# Caenorhabditis elegans parp-2 – Poly [ADP-ribose] polymerase 2

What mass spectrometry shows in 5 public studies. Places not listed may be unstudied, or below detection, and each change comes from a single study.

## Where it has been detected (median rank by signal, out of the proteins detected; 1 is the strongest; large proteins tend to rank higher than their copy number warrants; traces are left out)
young adult [no. 3400 of 5400 (1 study)]
whole animal [no. 3800 of 6000 (1 study)]
L4 larva [no. 4000 of 6000 (1 study)]
whole body [no. 4000 of 5700 (2 studies, 3600 to 4400)]